Title: NCU00605, ThiF domain-containing protein, Neurospora crassa

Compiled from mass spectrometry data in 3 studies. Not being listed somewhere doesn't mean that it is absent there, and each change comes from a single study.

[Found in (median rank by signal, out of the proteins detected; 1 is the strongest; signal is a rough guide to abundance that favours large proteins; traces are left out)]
  conidia | #960 of 3600 (1 study)
  mycelium | #1500 of 3600 (1 study)
  cultured cells | #1500 of 3200 (2 studies, 1200 to 1800)